# Fibrinogen alpha chain (fga), Sparus aurata

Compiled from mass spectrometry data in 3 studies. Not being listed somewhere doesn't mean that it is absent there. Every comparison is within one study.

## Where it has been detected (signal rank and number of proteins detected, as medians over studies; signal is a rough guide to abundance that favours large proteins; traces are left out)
- liver	rank 120 of 1600 (1 study)
- skin mucus	rank 1400 of 3000 (1 study)

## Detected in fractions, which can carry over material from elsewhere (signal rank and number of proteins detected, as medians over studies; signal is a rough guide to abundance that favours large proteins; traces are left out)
- blood plasma, depleted of abundant proteins	rank 34 of 210 (1 study)
- blood plasma, depleted of abundant proteins (Sparus aurata with Sparicotyle chrysophrii)	rank 42 of 210 (1 study)